Streptomyces coelicolor SCO1766 putative glycohydrolase

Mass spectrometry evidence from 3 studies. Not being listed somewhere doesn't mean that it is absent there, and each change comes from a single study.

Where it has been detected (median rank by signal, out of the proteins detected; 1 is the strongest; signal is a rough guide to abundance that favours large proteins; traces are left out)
• cultured cells  no. 340 of 1800 (3 studies, 120 to 840)

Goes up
• M1152 vs M145 at 33 h after inoculation — mycelium of Streptomyces coelicolor M1152 from batch fermentations vs mycelium of Streptomyces coelicolor M145 from batch fermentations — 2.2x (n=3)

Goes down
• 65 h vs 33 h after inoculation (after vs before phosphate depletion) — mycelium of Streptomyces coelicolor M1152 from batch fermentations — 3x (n=3)
• strain 2H1I vs wild type — Streptomyces coelicolor colonies grown on SFM agar — 2.5x (n=3)
• strain 9H1A vs wild type — Streptomyces coelicolor colonies grown on SFM agar — 2.6x (n=3)